Title: BEST:LD29996 (GH21273p), Drosophila melanogaster

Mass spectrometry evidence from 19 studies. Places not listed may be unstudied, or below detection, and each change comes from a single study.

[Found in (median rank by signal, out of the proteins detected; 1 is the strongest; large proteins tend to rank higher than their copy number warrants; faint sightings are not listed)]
male accessory gland	rank 260 of 1500 (1 study)
testis	rank 600 of 5700 (1 study)
S2 cells	rank 470 of 1400 (1 study)
S2 cells (Drosophila melanogaster with Cricket paralysis virus)	rank 480 of 1400 (1 study)
prepupa	rank 1300 of 6900 (1 study)
flight muscle	rank 770 of 2200 (1 study)
S2R+ cells	rank 1100 of 4200 (1 study)
whole body	rank 1200 of 4300 (2 studies)
midgut	rank 940 of 1900 (2 studies, 920 to 970)
larva	rank 1600 of 5100 (2 studies, 1500 to 1600)
head	rank 1900 of 5300 (3 studies, 1900 to 2100)

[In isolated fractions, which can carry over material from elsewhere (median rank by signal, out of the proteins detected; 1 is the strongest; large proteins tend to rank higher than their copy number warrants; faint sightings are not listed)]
L2-4 cells, chromatin	rank 160 of 3400 (1 study)
L2-4 cells, final pellet	rank 230 of 3300 (1 study)
L2-4 cells, membranes	rank 300 of 3900 (1 study)
S2 cells, lipid droplets	rank 340 of 4100 (1 study)
L2-4 cells, soluble nuclear extract	rank 560 of 3800 (1 study)
L2-4 cells, cytoplasm	rank 620 of 3300 (1 study)

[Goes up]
salm knockdown vs wild type, in indirect flight muscles of adult Drosophila melanogaster: 3.7x (n=2)

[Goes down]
P. entomophila infection (6 h) vs uninfected, in dissected guts of adult male Drosophila melanogaster: 1.6x (n=5)
P. entomophila infection (16 h) vs uninfected, in dissected guts of adult male Drosophila melanogaster: 1.5x (n=5)

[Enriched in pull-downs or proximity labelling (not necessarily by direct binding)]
Golgi Mgat2-TurboID vs cytosolic V5-TurboID labeling, in NeutrAvidin pull-downs of biotinylated proteins from fat body of Drosophila melanogaster larvae 6 h after wing imaginal disc ablation: 170x (n=3)
ER BirA*G3-ER vs cytosolic V5-TurboID labeling, in NeutrAvidin pull-downs of biotinylated proteins from fat body of Drosophila melanogaster larvae 6 h after wing imaginal disc ablation: 82x (n=3)
Golgi Mgat2-TurboID vs lacZ without TurboID, in NeutrAvidin pull-downs of biotinylated proteins from fat body of Drosophila melanogaster larvae 6 h after wing imaginal disc ablation: quantified only in Golgi Mgat2-TurboID (n=3)
Golgi Mgat2-TurboID vs cytosolic V5-TurboID labeling, in NeutrAvidin pull-downs of biotinylated proteins from fat body of Drosophila melanogaster larvae 0 h after wing imaginal disc ablation: 54x (n=3); this study has 3 more such comparisons
hangover-FLAG anti-FLAG IP vs untagged control anti-FLAG IP, in nuclear extracts of Drosophila S2 cells: 4.2x (n=3)
hangover-GFP anti-GFP IP vs untagged control anti-GFP IP, in nuclear extracts of Drosophila S2 cells: 5.7x (n=3)

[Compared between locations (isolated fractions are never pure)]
jump muscle vs flight muscle, in Drosophila melanogaster: 4x higher (n=2)